Aspartic proteinase NANA, chloroplast (LOC107923180), Gossypium hirsutum [A0A1U8L2N2]

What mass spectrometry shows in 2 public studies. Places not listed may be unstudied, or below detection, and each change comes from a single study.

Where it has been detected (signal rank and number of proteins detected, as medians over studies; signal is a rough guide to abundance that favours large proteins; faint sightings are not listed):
- mature pollen	#120 of 4400 (1 study)
- pollen	#100 of 810 (1 study)
- pollen, binucleate microspore stage	#660 of 4500 (1 study)
- pollen, uninucleate microspore stage	#2200 of 4400 (1 study)
- pollen, tetrad stage	#2700 of 4400 (1 study)